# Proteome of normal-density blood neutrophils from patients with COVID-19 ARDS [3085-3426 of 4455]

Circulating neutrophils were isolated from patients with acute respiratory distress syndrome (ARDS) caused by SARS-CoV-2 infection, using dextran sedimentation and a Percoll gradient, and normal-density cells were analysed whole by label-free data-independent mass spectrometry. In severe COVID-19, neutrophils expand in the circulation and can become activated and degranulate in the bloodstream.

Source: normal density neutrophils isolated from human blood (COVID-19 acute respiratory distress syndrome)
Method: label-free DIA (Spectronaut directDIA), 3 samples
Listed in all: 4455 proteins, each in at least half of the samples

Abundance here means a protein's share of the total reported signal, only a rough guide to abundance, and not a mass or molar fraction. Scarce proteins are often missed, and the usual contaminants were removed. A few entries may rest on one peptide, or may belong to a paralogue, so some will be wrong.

rank	gene	accession	protein	abundance (ppm)	seen_in
3085	RPS4Y1	P22090	Small ribosomal subunit protein eS4, Y isoform 1	2.4	3/3
3086	ZNF706	Q9Y5V0	Zinc finger protein 706	2.3	3/3
3087	PAIP1	Q9H074	Polyadenylate-binding protein-interacting protein 1	2.3	3/3
3088	ABCE1	P61221	ATP-binding cassette sub-family E member 1	2.3	3/3
3089	TERF2IP	Q9NYB0	Telomeric repeat-binding factor 2-interacting protein 1	2.3	3/3
3090	CTSL	P07711	Procathepsin L	2.3	3/3
3091	GALE	Q14376	UDP-glucose 4-epimerase	2.3	3/3
3092	LRRC14	Q15048	Leucine-rich repeat-containing protein 14	2.3	3/3
3093	RBM15	Q96T37	RNA-binding protein 15	2.3	3/3
3094	SHFL	Q9NUL5	Shiftless antiviral inhibitor of ribosomal frameshifting protein	2.3	3/3
3095	TRAPPC10	P48553	Trafficking protein particle complex subunit 10	2.3	3/3
3096	NSDHL	Q15738	Sterol-4-alpha-carboxylate 3-dehydrogenase, decarboxylating	2.3	3/3
3097	GRAMD1A	Q96CP6	Protein Aster-A	2.3	3/3
3098	KIAA0930	Q6ICG6	Uncharacterized protein KIAA0930	2.3	3/3
3099	CYRIA	Q9H0Q0	CYFIP-related Rac1 interactor A	2.3	3/3
3100	TNFRSF1A	P19438	Tumor necrosis factor receptor superfamily member 1A	2.3	3/3
3101	QNG1	Q5T6V5	Queuosine 5'-phosphate N-glycosylase/hydrolase	2.3	3/3
3102	DENND1C	Q8IV53	DENN domain-containing protein 1C	2.3	3/3
3103	RBMS1	P29558	RNA-binding motif, single-stranded-interacting protein 1	2.3	3/3
3104	KPNA3	O00505	Importin subunit alpha-4	2.3	3/3
3105	RAB11A	P62491	Ras-related protein Rab-11A	2.3	3/3
3106	DHX36	Q9H2U1	ATP-dependent DNA/RNA helicase DHX36	2.3	3/3
3107	PTP4A2	Q12974	Protein tyrosine phosphatase type IVA 2	2.3	3/3
3108	MMS19	Q96T76	MMS19 nucleotide excision repair protein homolog	2.3	3/3
3109	EMC3	Q9P0I2	ER membrane protein complex subunit 3	2.3	3/3
3110	RIPK3	Q9Y572	Receptor-interacting serine/threonine-protein kinase 3	2.2	3/3
3111	NDUFA6	P56556	NADH dehydrogenase [ubiquinone] 1 alpha subcomplex subunit 6	2.2	3/3
3112	PRUNE2	Q8WUY3	Protein prune homolog 2	2.2	3/3
3113	CEACAM4	O75871	Cell adhesion molecule CEACAM4	2.2	3/3
3114	CLEC2B	Q92478	C-type lectin domain family 2 member B	2.2	3/3
3115	NCBP3	Q53F19	Nuclear cap-binding protein subunit 3	2.2	3/3
3116	RAI14	Q9P0K7	Ankycorbin	2.2	2/3
3117	PMPCA	Q10713	Mitochondrial-processing peptidase subunit alpha	2.2	3/3
3118	TBC1D10B	Q4KMP7	TBC1 domain family member 10B	2.2	3/3
3119	KDM1A	O60341	Lysine-specific histone demethylase 1A	2.2	3/3
3120	NDUFB3	O43676	NADH dehydrogenase [ubiquinone] 1 beta subcomplex subunit 3	2.2	3/3
3121	RASSF3	Q86WH2	Ras association domain-containing protein 3	2.2	3/3
3122	MSL1	Q68DK7	Male-specific lethal 1 homolog	2.2	3/3
3123	PLRG1	O43660	Pleiotropic regulator 1	2.2	3/3
3124	NIPSNAP1	Q9BPW8	Protein NipSnap homolog 1	2.2	3/3
3125	CARD6	Q9BX69	Caspase recruitment domain-containing protein 6	2.2	3/3
3126	DAPP1	Q9UN19	Dual adapter for phosphotyrosine and 3-phosphotyrosine and 3-phosphoinositide	2.2	3/3
3127	F13A1	P00488	Coagulation factor XIII A chain	2.2	3/3
3128	GLUL	P15104	Glutamine synthetase	2.2	3/3
3129	SQSTM1	Q13501	Sequestosome-1	2.2	3/3
3130	ERAP2	Q6P179	Endoplasmic reticulum aminopeptidase 2	2.2	3/3
3131	XAF1	Q6GPH4	XIAP-associated factor 1	2.2	3/3
3132	SLC8B1	Q6J4K2	Mitochondrial sodium/calcium exchanger protein	2.2	3/3
3133	COMMD10	Q9Y6G5	COMM domain-containing protein 10	2.2	3/3
3134	PYM1	Q9BRP8	Partner of Y14 and mago	2.2	3/3
3135	SCAF4	O95104	SR-related and CTD-associated factor 4	2.2	3/3
3136	ARRDC1	Q8N5I2	Arrestin domain-containing protein 1	2.2	3/3
3137	TRPV2	Q9Y5S1	Transient receptor potential cation channel subfamily V member 2	2.2	3/3
3138	AQR	O60306	RNA helicase aquarius	2.2	3/3
3139	ADSS1	Q8N142	Adenylosuccinate synthetase isozyme 1	2.2	3/3
3140	SMNDC1	O75940	Survival of motor neuron-related-splicing factor 30	2.2	3/3
3141	NUP43	Q8NFH3	Nucleoporin Nup43	2.2	3/3
3142	TRNT1	Q96Q11	CCA tRNA nucleotidyltransferase 1, mitochondrial	2.2	3/3
3143	VAMP2	P63027	Vesicle-associated membrane protein 2	2.2	3/3
3144	TARM1	B6A8C7	T-cell-interacting, activating receptor on myeloid cells protein 1	2.2	3/3
3145	XRCC4	Q13426	DNA repair protein XRCC4	2.2	3/3
3146	PARP1	P09874	Poly [ADP-ribose] polymerase 1	2.2	3/3
3147	SPAG9	O60271	C-Jun-amino-terminal kinase-interacting protein 4	2.2	3/3
3148	INTS4	Q96HW7	Integrator complex subunit 4	2.2	3/3
3149	CFAP20	Q9Y6A4	Cilia- and flagella-associated protein 20	2.2	3/3
3150	MOB2	Q70IA6	MOB kinase activator 2	2.2	3/3
3151	GC	P02774	Vitamin D-binding protein	2.2	3/3
3152	AGO4	Q9HCK5	Protein argonaute-4	2.2	3/3
3153	ZFYVE16	Q7Z3T8	Zinc finger FYVE domain-containing protein 16	2.1	3/3
3154	DYNLRB1	Q9NP97	Dynein light chain roadblock-type 1	2.1	3/3
3155	NDUFS7	O75251	NADH dehydrogenase [ubiquinone] iron-sulfur protein 7, mitochondrial	2.1	3/3
3156	THOC6	Q86W42	THO complex subunit 6	2.1	3/3
3157	TFCP2	Q12800	Alpha-globin transcription factor CP2	2.1	3/3
3158	MTHFS	P49914	5-formyltetrahydrofolate cyclo-ligase	2.1	3/3
3159	SKIC3	Q6PGP7	Superkiller complex protein 3	2.1	3/3
3160	PCYT2	Q99447	Ethanolamine-phosphate cytidylyltransferase	2.1	3/3
3161	WIPI1	Q5MNZ9	WD repeat domain phosphoinositide-interacting protein 1	2.1	3/3
3162	C2CD5	Q86YS7	C2 domain-containing protein 5	2.1	3/3
3163	FLI1	Q01543	Friend leukemia integration 1 transcription factor	2.1	3/3
3164	IPO4	Q8TEX9	Importin-4	2.1	3/3
3165	GOLGA2	Q08379	Golgin subfamily A member 2	2.1	3/3
3166	RPS27	P42677	Small ribosomal subunit protein eS27	2.1	3/3
3167	DLGAP4	Q9Y2H0	Disks large-associated protein 4	2.1	3/3
3168	ITGAE	P38570	Integrin alpha-E	2.1	3/3
3169	POLR2C	P19387	DNA-directed RNA polymerase II subunit RPB3	2.1	3/3
3170	COX7A2L	O14548	Cytochrome c oxidase subunit 7A2-like, mitochondrial	2.1	3/3
3171	EIF2B3	Q9NR50	Translation initiation factor eIF2B subunit gamma	2.1	3/3
3172	HINT2	Q9BX68	Adenosine 5'-monophosphoramidase HINT2	2.1	3/3
3173	RPL39/RPL39P5	P62891	Large ribosomal subunit protein eL39	2.1	3/3
3174	IWS1	Q96ST2	Protein IWS1 homolog	2.1	3/3
3175	CMIP	Q8IY22	C-Maf-inducing protein	2.1	3/3
3176	ELF1	P32519	ETS-related transcription factor Elf-1	2.1	3/3
3177	BLOC1S5	Q8TDH9	Biogenesis of lysosome-related organelles complex 1 subunit 5	2.1	3/3
3178	EFR3A	Q14156	Protein EFR3 homolog A	2.1	3/3
3179	IRF9	Q00978	Interferon regulatory factor 9	2.1	3/3
3180	DIDO1	Q9BTC0	Death-inducer obliterator 1	2.1	3/3
3181	POLR2H	P52434	DNA-directed RNA polymerases I, II, and III subunit RPABC3	2.1	3/3
3182	ARFGAP1	Q8N6T3	ADP-ribosylation factor GTPase-activating protein 1	2.1	3/3
3183	TBCC	Q15814	Tubulin-specific chaperone C	2	3/3
3184	FLAD1	Q8NFF5	FAD synthase	2	3/3
3185	VPS53	Q5VIR6	Vacuolar protein sorting-associated protein 53 homolog	2	3/3
3186	BTF3	P20290	Transcription factor BTF3	2	3/3
3187	GOSR2	O14653	Golgi SNAP receptor complex member 2	2	3/3
3188	DCAF7	P61962	DDB1- and CUL4-associated factor 7	2	3/3
3189	SSR3	Q9UNL2	Translocon-associated protein subunit gamma	2	3/3
3190	NNMT	P40261	Nicotinamide N-methyltransferase	2	3/3
3191	WLS	Q5T9L3	Protein wntless homolog	2	3/3
3192	MDP1	Q86V88	Magnesium-dependent phosphatase 1	2	3/3
3193	ZNF787	Q6DD87	Zinc finger protein 787	2	3/3
3194	UBE2Z	Q9H832	Ubiquitin-conjugating enzyme E2 Z	2	3/3
3195	MPI	P34949	Mannose-6-phosphate isomerase	2	3/3
3196	SPNS3	Q6ZMD2	Protein spinster homolog 3	2	3/3
3197	TGFBRAP1	Q8WUH2	Transforming growth factor-beta receptor-associated protein 1	2	3/3
3198	SLC36A1	Q7Z2H8	Proton-coupled amino acid transporter 1	2	3/3
3199	RNF40	O75150	E3 ubiquitin-protein ligase BRE1B	2	3/3
3200	ARPP19	P56211	cAMP-regulated phosphoprotein 19	2	3/3
3201	EMC2	Q15006	ER membrane protein complex subunit 2	2	3/3
3202	TRAM1	Q15629	Translocating chain-associated membrane protein 1	2	3/3
3203	DGAT1	O75907	Diacylglycerol O-acyltransferase 1	2	3/3
3204	RBBP5	Q15291	Retinoblastoma-binding protein 5	2	3/3
3205	TEX2	Q8IWB9	Testis-expressed protein 2	2	3/3
3206	SELENOT	P62341	Thioredoxin reductase-like selenoprotein T	2	3/3
3207	UQCR11	O14957	Cytochrome b-c1 complex subunit 10	2	3/3
3208	THEM6	Q8WUY1	Protein THEM6	2	3/3
3209	ORM2	P19652	Alpha-1-acid glycoprotein 2	2	3/3
3210	LRRK1	Q38SD2	Leucine-rich repeat serine/threonine-protein kinase 1	2	3/3
3211	TMEM258	P61165	Dolichyl-diphosphooligosaccharide--protein glycosyltransferase subunit TMEM258	2	3/3
3212	AASDHPPT	Q9NRN7	L-aminoadipate-semialdehyde dehydrogenase-phosphopantetheinyl transferase	2	3/3
3213	S1PR4	O95977	Sphingosine 1-phosphate receptor 4	2	3/3
3214	NCAPG	Q9BPX3	Condensin complex subunit 3	2	3/3
3215	ABCA13	Q86UQ4	ATP-binding cassette sub-family A member 13	2	3/3
3216	IGKV4-1	P06312	Immunoglobulin kappa variable 4-1	2	3/3
3217	ATXN2L	Q8WWM7	Ataxin-2-like protein	2	3/3
3218	WDR11	Q9BZH6	WD repeat-containing protein 11	2	3/3
3219	NAT1	P18440	Arylamine N-acetyltransferase 1	2	3/3
3220	CSNK1A1	P48729	Casein kinase I isoform alpha	1.9	3/3
3221	PAF1	Q8N7H5	RNA polymerase II-associated factor 1 homolog	1.9	3/3
3222	MAGOH	P61326	Protein mago nashi homolog	1.9	3/3
3223	SDF2	Q99470	Stromal cell-derived factor 2	1.9	3/3
3224	MXD1	Q05195	Max dimerization protein 1	1.9	3/3
3225	ARID1A	O14497	AT-rich interactive domain-containing protein 1A	1.9	3/3
3226	STARD3NL	O95772	STARD3 N-terminal-like protein	1.9	3/3
3227	VIPAS39	Q9H9C1	Spermatogenesis-defective protein 39 homolog	1.9	3/3
3228	AGPAT1	Q99943	1-acyl-sn-glycerol-3-phosphate acyltransferase alpha	1.9	3/3
3229	MAN2B2	Q9Y2E5	Epididymis-specific alpha-mannosidase	1.9	3/3
3230	SLC67A1	Q96BI1	Solute carrier family 67 member A1	1.9	3/3
3231	UBE2R2	Q712K3	Ubiquitin-conjugating enzyme E2 R2	1.9	3/3
3232	FGA	P02671	Fibrinogen alpha chain	1.9	3/3
3233	TMC8	Q8IU68	Transmembrane channel-like protein 8	1.9	3/3
3234	WWP2	O00308	NEDD4-like E3 ubiquitin-protein ligase WWP2	1.9	3/3
3235	CEP170	Q5SW79	Centrosomal protein of 170 kDa	1.9	3/3
3236	EXOSC4	Q9NPD3	Exosome complex component RRP41	1.9	3/3
3237	RBMXL1	Q96E39	RNA binding motif protein, X-linked-like-1	1.9	3/3
3238	USP18	Q9UMW8	Ubl carboxyl-terminal hydrolase 18	1.9	3/3
3239	TSTD1	Q8NFU3	Thiosulfate:glutathione sulfurtransferase	1.9	3/3
3240	MYG1	Q9HB07	MYG1 exonuclease	1.9	3/3
3241	NDUFA5	Q16718	NADH dehydrogenase [ubiquinone] 1 alpha subcomplex subunit 5	1.9	3/3
3242	YLPM1	P49750	YLP motif-containing protein 1	1.9	3/3
3243	PUS1	Q9Y606	Pseudouridylate synthase 1 homolog	1.9	3/3
3244	TBC1D8	O95759	TBC1 domain family member 8	1.9	3/3
3245	XAB2	Q9HCS7	Pre-mRNA-splicing factor SYF1	1.9	3/3
3246	TUBAL3	A6NHL2	Tubulin alpha chain-like 3	1.9	3/3
3247	SEL1L	Q9UBV2	Protein sel-1 homolog 1	1.9	3/3
3248	NDEL1	Q9GZM8	Nuclear distribution protein nudE-like 1	1.9	3/3
3249	HBS1L	Q9Y450	HBS1-like protein	1.9	3/3
3250	SUMF2	Q8NBJ7	Inactive C-alpha-formylglycine-generating enzyme 2	1.9	3/3
3251	CSDE1	O75534	Cold shock domain-containing protein E1	1.9	3/3
3252	GATAD2B	Q8WXI9	Transcriptional repressor p66-beta	1.9	3/3
3253	SMAP1	Q8IYB5	Stromal membrane-associated protein 1	1.8	3/3
3254	TMEM165	Q9HC07	Putative divalent cation/proton antiporter TMEM165	1.8	3/3
3255	MEGF9	Q9H1U4	Multiple epidermal growth factor-like domains protein 9	1.8	3/3
3256	SNF8	Q96H20	Vacuolar-sorting protein SNF8	1.8	3/3
3257	CHRAC1	Q9NRG0	Chromatin accessibility complex protein 1	1.8	3/3
3258	AHCTF1	Q8WYP5	Protein ELYS	1.8	3/3
3259	YIPF5	Q969M3	Protein YIPF5	1.8	3/3
3260	KCNA10	Q16322	Potassium voltage-gated channel subfamily A member 10	1.8	3/3
3261	SRPK2	P78362	SRSF protein kinase 2	1.8	3/3
3262	SBDS	Q9Y3A5	Ribosome maturation protein SBDS	1.8	3/3
3263	ARL2	P36404	ADP-ribosylation factor-like protein 2	1.8	3/3
3264	IL2RG	P31785	Cytokine receptor common subunit gamma	1.8	3/3
3265	DYNLL2	Q96FJ2	Dynein light chain 2, cytoplasmic	1.8	3/3
3266	HSDL1	Q3SXM5	Inactive hydroxysteroid dehydrogenase-like protein 1	1.8	3/3
3267	SLC4A1AP	Q9BWU0	Kanadaptin	1.8	3/3
3268	RXRA	P19793	Retinoic acid receptor RXR-alpha	1.8	3/3
3269	PDLIM1	O00151	PDZ and LIM domain protein 1	1.8	3/3
3270	WDR77	Q9BQA1	Methylosome protein WDR77	1.8	3/3
3271	RBM3	P98179	RNA-binding protein 3	1.8	3/3
3272	ABCB7	O75027	Iron-sulfur clusters transporter ABCB7, mitochondrial	1.8	3/3
3273	EIF4E3	Q8N5X7	Eukaryotic translation initiation factor 4E type 3	1.8	3/3
3274	ZC3H11A	O75152	Zinc finger CCCH domain-containing protein 11A	1.8	3/3
3275	CEP97	Q8IW35	Centrosomal protein of 97 kDa	1.8	3/3
3276	NUDT16L1	Q9BRJ7	Tudor-interacting repair regulator protein	1.7	3/3
3277	DGUOK	Q16854	Deoxyguanosine kinase, mitochondrial	1.7	3/3
3278	LACTB2	Q53H82	Endoribonuclease LACTB2	1.7	3/3
3279	ATP6V0A2	Q9Y487	V-type proton ATPase 116 kDa subunit a 2	1.7	3/3
3280	ACOT7	O00154	Cytosolic acyl coenzyme A thioester hydrolase	1.7	3/3
3281	KRTCAP2	Q8N6L1	Dolichyl-diphosphooligosaccharide--protein glycosyltransferase subunit KCP2	1.7	3/3
3282	PPP4R3A	Q6IN85	Serine/threonine-protein phosphatase 4 regulatory subunit 3A	1.7	3/3
3283	PILRA	Q9UKJ1	Paired immunoglobulin-like type 2 receptor alpha	1.7	3/3
3284	TANK	Q92844	TRAF family member-associated NF-kappa-B activator	1.7	3/3
3285	SDR39U1	Q9NRG7	Epimerase family protein SDR39U1	1.7	3/3
3286	DRG2	P55039	Developmentally-regulated GTP-binding protein 2	1.7	3/3
3287	RBM12B	Q8IXT5	RNA-binding protein 12B	1.7	3/3
3288	CCNDBP1	O95273	Cyclin-D1-binding protein 1	1.7	3/3
3289	RPS6KA2	Q15349	Ribosomal protein S6 kinase alpha-2	1.7	3/3
3290	MCM6	Q14566	DNA replication licensing factor MCM6	1.7	3/3
3291	SCFD2	Q8WU76	Sec1 family domain-containing protein 2	1.7	3/3
3292	GABARAPL2	P60520	Gamma-aminobutyric acid receptor-associated protein-like 2	1.7	3/3
3293	TTC9C	Q8N5M4	Tetratricopeptide repeat protein 9C	1.7	3/3
3294	GET4	Q7L5D6	Golgi to ER traffic protein 4 homolog	1.7	3/3
3295	MFAP1	P55081	Microfibrillar-associated protein 1	1.7	3/3
3296	MED23	Q9ULK4	Mediator of RNA polymerase II transcription subunit 23	1.7	3/3
3297	DNAJC1	Q96KC8	DnaJ homolog subfamily C member 1	1.7	3/3
3298	RSL1D1	O76021	Ribosomal L1 domain-containing protein 1	1.7	3/3
3299	TNPO2	O14787	Transportin-2	1.7	3/3
3300	CBR3	O75828	Carbonyl reductase [NADPH] 3	1.7	3/3
3301	SELPLG	Q14242	P-selectin glycoprotein ligand 1	1.7	3/3
3302	GSK3B	P49841	Glycogen synthase kinase-3 beta	1.7	3/3
3303	EIPR1	Q53HC9	EARP and GARP complex-interacting protein 1	1.7	3/3
3304	KDM3B	Q7LBC6	Lysine-specific demethylase 3B	1.7	3/3
3305	SLC12A9	Q9BXP2	Solute carrier family 12 member 9	1.7	3/3
3306	CAPRIN1	Q14444	Caprin-1	1.7	3/3
3307	CANT1	Q8WVQ1	Soluble calcium-activated nucleotidase 1	1.7	3/3
3308	CCT6B	Q92526	T-complex protein 1 subunit zeta-2	1.7	3/3
3309	CRELD2	Q6UXH1	Protein disulfide isomerase CRELD2	1.7	3/3
3310	ATG4B	Q9Y4P1	Cysteine protease ATG4B	1.7	3/3
3311	CPSF2	Q9P2I0	Cleavage and polyadenylation specificity factor subunit 2	1.6	3/3
3312	EMC4	Q5J8M3	ER membrane protein complex subunit 4	1.6	3/3
3313	INTS5	Q6P9B9	Integrator complex subunit 5	1.6	3/3
3314	PRPF38A	Q8NAV1	Pre-mRNA-splicing factor 38A	1.6	3/3
3315	GTF2F2	P13984	General transcription factor IIF subunit 2	1.6	3/3
3316	AP1S1	P61966	AP-1 complex subunit sigma-1A	1.6	3/3
3317	YOD1	Q5VVQ6	Ubiquitin thioesterase OTU1	1.6	3/3
3318	ATP2C1	P98194	Calcium-transporting ATPase type 2C member 1	1.6	3/3
3319	RNF20	Q5VTR2	E3 ubiquitin-protein ligase BRE1A	1.6	3/3
3320	UPF2	Q9HAU5	Regulator of nonsense transcripts 2	1.6	3/3
3321	CLASP2	O75122	CLIP-associating protein 2	1.6	3/3
3322	LRMDA	Q9H2I8	Leucine-rich melanocyte differentiation-associated protein	1.6	3/3
3323	SMPD4	Q9NXE4	Sphingomyelin phosphodiesterase 4	1.6	3/3
3324	UGDH	O60701	UDP-glucose 6-dehydrogenase	1.6	3/3
3325	TIMM44	O43615	Mitochondrial import inner membrane translocase subunit TIM44	1.6	3/3
3326	TOMM34	Q15785	Mitochondrial import receptor subunit TOM34	1.6	3/3
3327	UBXN6	Q9BZV1	UBX domain-containing protein 6	1.6	3/3
3328	ABCD1	P33897	ATP-binding cassette sub-family D member 1	1.6	3/3
3329	RPS6KA5	O75582	Ribosomal protein S6 kinase alpha-5	1.6	3/3
3330	CLCC1	Q96S66	Chloride channel CLIC-like protein 1	1.6	3/3
3331	GIT1	Q9Y2X7	ARF GTPase-activating protein GIT1	1.6	3/3
3332	NOP10	Q9NPE3	H/ACA ribonucleoprotein complex subunit 3	1.6	3/3
3333	BZW2	Q9Y6E2	eIF5-mimic protein 1	1.6	3/3
3334	NELFCD	Q8IXH7	Negative elongation factor C/D	1.6	3/3
3335	PFDN5	Q99471	Prefoldin subunit 5	1.6	3/3
3336	TRIM56	Q9BRZ2	E3 ubiquitin-protein ligase TRIM56	1.6	3/3
3337	MYO1E	Q12965	Unconventional myosin-Ie	1.6	3/3
3338	PIGU	Q9H490	GPI-anchor transamidase component PIGU	1.6	3/3
3339	STX10	O60499	Syntaxin-10	1.6	3/3
3340	REPS1	Q96D71	RalBP1-associated Eps domain-containing protein 1	1.6	3/3
3341	EIF1AY	O14602	Eukaryotic translation initiation factor 1A, Y-chromosomal	1.6	2/3
3342	SUPT4H1	P63272	Transcription elongation factor SPT4	1.6	3/3
3343	RILPL2	Q969X0	RILP-like protein 2	1.6	3/3
3344	KIAA0040	Q15053	Uncharacterized protein KIAA0040	1.6	3/3
3345	SUZ12	Q15022	Polycomb protein SUZ12	1.6	3/3
3346	HDAC6	Q9UBN7	Protein deacetylase HDAC6	1.6	3/3
3347	NAA50	Q9GZZ1	N-alpha-acetyltransferase 50	1.6	3/3
3348	TMEM245	Q9H330	Transmembrane protein 245	1.6	3/3
3349	TNFRSF1B	P20333	Tumor necrosis factor receptor superfamily member 1B	1.6	3/3
3350	TGFBI	Q15582	Transforming growth factor-beta-induced protein ig-h3	1.6	3/3
3351	TMEM192	Q8IY95	Transmembrane protein 192	1.5	3/3
3352	CYP4F8	P98187	Cytochrome P450 4F8	1.5	3/3
3353	GGA1	Q9UJY5	ADP-ribosylation factor-binding protein GGA1	1.5	3/3
3354	LIPE	Q05469	Hormone-sensitive lipase	1.5	3/3
3355	INTS6	Q9UL03	Integrator complex subunit 6	1.5	3/3
3356	SP1	P08047	Transcription factor Sp1	1.5	3/3
3357	LMTK2	Q8IWU2	Serine/threonine-protein kinase LMTK2	1.5	3/3
3358	FAM91A1	Q658Y4	Protein FAM91A1	1.5	3/3
3359	FBP2	O00757	Fructose-1,6-bisphosphatase isozyme 2	1.5	3/3
3360	THOC3	Q96J01	THO complex subunit 3	1.5	3/3
3361	PPAT	Q06203	Amidophosphoribosyltransferase	1.5	3/3
3362	IGHG4	P01861	Immunoglobulin heavy constant gamma 4	1.5	3/3
3363	NAA10	P41227	N-alpha-acetyltransferase 10	1.5	3/3
3364	CSNK1G3	Q9Y6M4	Casein kinase I isoform gamma-3	1.5	3/3
3365	TIMM13	Q9Y5L4	Mitochondrial import inner membrane translocase subunit Tim13	1.5	3/3
3366	LSS	P48449	Lanosterol synthase	1.5	3/3
3367	EMC7	Q9NPA0	Endoplasmic reticulum membrane protein complex subunit 7	1.5	3/3
3368	CLN6	Q9NWW5	Ceroid-lipofuscinosis neuronal protein 6	1.5	3/3
3369	PHF2	O75151	Lysine-specific demethylase PHF2	1.5	3/3
3370	NDUFA2	O43678	NADH dehydrogenase [ubiquinone] 1 alpha subcomplex subunit 2	1.5	3/3
3371	LMBRD1	Q9NUN5	Lysosomal cobalamin transport escort protein LMBD1	1.5	3/3
3372	APOO	Q9BUR5	MICOS complex subunit MIC26	1.5	3/3
3373	TCEAL3	Q969E4	Transcription elongation factor A protein-like 3	1.5	3/3
3374	RBM26	Q5T8P6	RNA-binding protein 26	1.5	3/3
3375	TPRKB	Q9Y3C4	EKC/KEOPS complex subunit TPRKB	1.5	3/3
3376	IRF2BPL	Q9H1B7	Probable E3 ubiquitin-protein ligase IRF2BPL	1.5	3/3
3377	DCTN6	O00399	Dynactin subunit 6	1.5	3/3
3378	MACROH2A2	Q9P0M6	Core histone macro-H2A.2	1.5	3/3
3379	NUP58	Q9BVL2	Nucleoporin p58/p45	1.5	3/3
3380	CDC42SE1	Q9NRR8	CDC42 small effector protein 1	1.5	2/3
3381	MAPK9	P45984	Mitogen-activated protein kinase 9	1.5	3/3
3382	ARMC10	Q8N2F6	Armadillo repeat-containing protein 10	1.5	3/3
3383	RRM1	P23921	Ribonucleoside-diphosphate reductase large subunit	1.5	3/3
3384	BCL2L15	Q5TBC7	Bcl-2-like protein 15	1.5	3/3
3385	JUNB	P17275	Transcription factor JunB	1.5	3/3
3386	GTPBP2	Q9BX10	GTP-binding protein 2	1.5	3/3
3387	ATE1	O95260	Arginyl-tRNA--protein transferase 1	1.5	3/3
3388	EGLN1	Q9GZT9	Egl nine homolog 1	1.5	3/3
3389	BTN2A1	Q7KYR7	Butyrophilin subfamily 2 member A1	1.5	3/3
3390	ITGA6	P23229	Integrin alpha-6	1.5	3/3
3391	IL1RAP	Q9NPH3	Interleukin-1 receptor accessory protein	1.5	3/3
3392	LY96	Q9Y6Y9	Lymphocyte antigen 96	1.4	3/3
3393	TUBA8	Q9NY65	Tubulin alpha-8 chain	1.4	3/3
3394	STX12	Q86Y82	Syntaxin-12	1.4	3/3
3395	TMPPE	Q6ZT21	Transmembrane protein with metallophosphoesterase domain	1.4	3/3
3396	USP8	P40818	Ubiquitin carboxyl-terminal hydrolase 8	1.4	3/3
3397	POLR2G	P62487	DNA-directed RNA polymerase II subunit RPB7	1.4	3/3
3398	XPO4	Q9C0E2	Exportin-4	1.4	3/3
3399	ATXN10	Q9UBB4	Ataxin-10	1.4	3/3
3400	AKT2	P31751	RAC-beta serine/threonine-protein kinase	1.4	3/3
3401	STEAP3	Q658P3	Metalloreductase STEAP3	1.4	3/3
3402	EIF2B4	Q9UI10	Translation initiation factor eIF2B subunit delta	1.4	3/3
3403	MACF1	Q9UPN3	Microtubule-actin cross-linking factor 1, isoforms 1/2/3/4/5	1.4	3/3
3404	ALG10/ALG10B	Q5BKT4	Dol-P-Glc:Glc(2)Man(9)GlcNAc(2)-PP-Dol alpha-1,2-glucosyltransferase	1.4	3/3
3405	TNFSF10	P50591	Tumor necrosis factor ligand superfamily member 10	1.4	3/3
3406	HYCC2	Q8IXS8	Hyccin 2	1.4	3/3
3407	NRIP1	P48552	Nuclear receptor-interacting protein 1	1.4	3/3
3408	RB1	P06400	Retinoblastoma-associated protein	1.4	3/3
3409	AACS	Q86V21	Acetoacetyl-CoA synthetase	1.4	3/3
3410	DNAJB6	O75190	DnaJ homolog subfamily B member 6	1.4	3/3
3411	TPST2	O60704	Protein-tyrosine sulfotransferase 2	1.4	3/3
3412	PPP3R1	P63098	Calcineurin subunit B type 1	1.4	3/3
3413	PLCD1	P51178	1-phosphatidylinositol 4,5-bisphosphate phosphodiesterase delta-1	1.4	3/3
3414	SLC25A22	Q9H936	Mitochondrial glutamate carrier 1	1.4	3/3
3415	VTN	P04004	Vitronectin	1.4	3/3
3416	DHX38	Q92620	Pre-mRNA-splicing factor ATP-dependent RNA helicase PRP16	1.4	3/3
3417	CCNY	Q8ND76	Cyclin-Y	1.4	3/3
3418	TBCD	Q9BTW9	Tubulin-specific chaperone D	1.4	3/3
3419	NR2C2	P49116	Nuclear receptor subfamily 2 group C member 2	1.4	3/3
3420	PGM3	O95394	Phosphoacetylglucosamine mutase	1.4	3/3
3421	EP400	Q96L91	E1A-binding protein p400	1.4	3/3
3422	SUSD3	Q96L08	Sushi domain-containing protein 3	1.4	3/3
3423	GNAZ	P19086	Guanine nucleotide-binding protein G(z) subunit alpha	1.4	3/3
3424	MRPL12	P52815	Large ribosomal subunit protein bL12m	1.4	3/3
3425	THAP11	Q96EK4	THAP domain-containing protein 11	1.4	3/3
3426	ZC3H4	Q9UPT8	Zinc finger CCCH domain-containing protein 4	1.4	3/3